Title: Rhizobium favelukesii Transketolase (tkt)

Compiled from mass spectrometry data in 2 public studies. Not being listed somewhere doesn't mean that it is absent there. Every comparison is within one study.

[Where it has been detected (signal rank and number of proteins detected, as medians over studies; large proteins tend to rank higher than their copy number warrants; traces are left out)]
cultured cells; rank 190 of 3300 (1 study)

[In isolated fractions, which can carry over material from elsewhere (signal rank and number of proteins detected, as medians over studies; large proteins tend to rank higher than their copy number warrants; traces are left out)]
cultured cells, cytosol; rank 30 of 1800 (1 study)
cultured cells, culture medium; rank 260 of 1000 (1 study)
cultured cells, membranes; rank 770 of 2800 (1 study)